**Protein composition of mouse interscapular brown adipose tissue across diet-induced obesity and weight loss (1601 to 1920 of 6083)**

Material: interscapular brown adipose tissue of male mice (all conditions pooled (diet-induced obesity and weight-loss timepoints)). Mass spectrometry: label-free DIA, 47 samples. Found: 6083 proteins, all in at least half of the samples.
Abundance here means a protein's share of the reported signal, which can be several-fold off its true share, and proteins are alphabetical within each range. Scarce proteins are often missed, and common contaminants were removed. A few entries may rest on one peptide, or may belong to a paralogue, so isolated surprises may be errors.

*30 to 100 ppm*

- Aamdc
- Aars1
- Abcd2
- Abcf1
- Ablim1
- Acot7
- Actn1
- Adrm1
- Adss2
- Afdn
- Aimp2
- Aip
- Akap1
- Akr1e2
- Alas1
- Aldh1a1
- Aldh3a2
- Aldh3b2
- Aldoc
- Anp32e
- Aox1
- Ap1s1
- Ap3d1
- Apex1
- Api5
- Apoh
- Arhgap1
- Arl2
- Arsb
- Asl
- Asns
- Asph
- Atp6v1e1
- Atp6v1f
- Atxn2
- Babam1
- Bag3
- Bckdk
- Bltp2
- Bola1
- Bpgm
- Bzw1
- Camk2b
- Cbr2
- Ccdc124
- Cd1d1
- Cd200
- Chchd1
- Chchd6
- Chkb
- Chmp4b
- Clu
- Cmbl
- Coa7
- Cope
- Cops6
- Cox7b
- Cpn2
- Cpped1
- Cpq
- Cpsf6
- Crkl
- Crls1
- Cryab
- Csde1
- Cst3
- Ctbp2
- Cyfip1
- Cyp27a1
- Cyp2d11
- Cyp2d26
- Cyp51a1
- Cyrib
- Dad1
- Dctn3
- Ddah2
- Deptor
- Derl1
- Des
- Dhx9
- Dnajb4
- Dpep1
- Dpp3
- Dync1li1
- Dync1li2
- Edf1
- Eef1e1
- Eif2s2
- Eif3g
- Eif5b
- Eif6
- Eloc
- Emc4
- Emc6
- Emc7
- Eml2
- Enpep
- Entpd2
- Ephx1
- Erap1
- Ergic1
- Erh
- Erlec1
- Ewsr1
- Faf2
- Fam136a
- Fars2
- Fdps
- Fscn1
- Fxn
- Gabpa
- Gadd45gip1
- Galk2
- Gatc
- Gbp2
- Gfm2
- Glb1
- Glrx
- Gm2a
- Gmpr2
- Gna11
- Gna13
- Gnai3
- Gphn
- Gsk3b
- Gstt3
- Hars2
- Hdhd5
- Hes5
- Hint3
- Hmgb3
- Hnrnpul2
- Hspa12a
- Hspb6
- Hsph1
- Htatip2
- Igbp1
- Ipo5
- Itga1
- Itpa
- Itpr1
- Kcnj8
- Kif5b
- Kyat1
- Lamtor5
- Lgals3
- Lipa
- Lman2l
- Lypla2
- Lyrm4
- Lyrm7
- Map2k1
- Marchf5
- Mars1
- Mat2a
- Mat2b
- Mdp1
- Mecp2
- Med16
- Memo1
- Mesd
- Mfn1
- Mme
- Mocs3
- Mpv17
- Mrc1
- Mrpl16
- Mrpl2
- Mrpl24
- Mrpl3
- Mrpl44
- Mrps10
- Mrps2
- Mrps21
- Mrps31
- Msi2
- Mtcl2
- Mtif2
- Mtres1
- Mycbp
- Mylk
- Myo1h
- Naa15
- Nadk2
- Napg
- Naprt
- Ncdn
- Ncln
- Ndrg1
- Ndufaf4
- Ndufaf7
- Nedd8
- Nefl
- Nif3l1
- Nipsnap3b
- Nploc4
- Nrp1
- Nt5c2
- Nudt5
- Opa3
- Ormdl2
- Oxsm
- P01631 Ig kappa chain V-II region 26-10
- P04945 Ig kappa chain V-VI region NQ2-6.1
- Pabpn1
- Pcyt1a
- Pdap1
- Pdcd5
- Pdlim7
- Pea15
- Pecam1
- Pef1
- Pfdn2
- Phpt1
- Pias2
- Pisd
- Pitpna
- Pitrm1
- Plaa
- Plbd1
- Plg
- Pm20d1
- Pnkd
- Pnpla8
- Pnpo
- Podn
- Ppid
- Ppp3ca
- Prkaa1
- Prkab1
- Prkacb
- Prpf19
- Psmd8
- Psmf1
- Ptpn11
- Qki
- Rab17
- Rab5b
- Rab8a
- Rad23b
- Rap1b
- Rdh14
- Reep5
- Rhog
- Rimoc1
- Romo1
- Rpia
- Rpl29
- Rtn2
- S100a8
- Samhd1
- Sars2
- Scpep1
- Sdhaf2
- Sec11a
- Sec61a1
- Sec61a2
- Septin10
- Septin11
- Septin4
- Serpinb1a
- Sf3b3
- Sfn
- Sgpl1
- Slc12a2
- Slc1a3
- Slc25a16
- Slc36a2
- Slc3a2
- Slc4a4
- Snap91
- Snx3
- Snx9
- Sorbs2
- Spcs2
- Srl
- Srm
- Srprb
- Stat5a
- Stt3b
- Stx18
- Stx7
- Supv3l1
- Tgfbi
- Timm17a
- Timmdc1
- Tjp1
- Tktl2
- Tln2
- Tmem135
- Tmem167a
- Tmem182
- Tmem186
- Tmem33
- Tmx1
- Tmx3
- Tnpo1
- Tor1aip1
- Tpp2
- Tppp3
- Trappc3
- Trappc4
- Trim28
- Trnt1
- Ttn
- Tubb3
- Tubb6
- Txn
- Txnip
- Ube2i
- Ubxn1
- Ufc1
- Uqcc3
- Uso1
- Vps13a
- Vps26b
- Wwox
- Ybx3
- Yme1l1
- Zfp27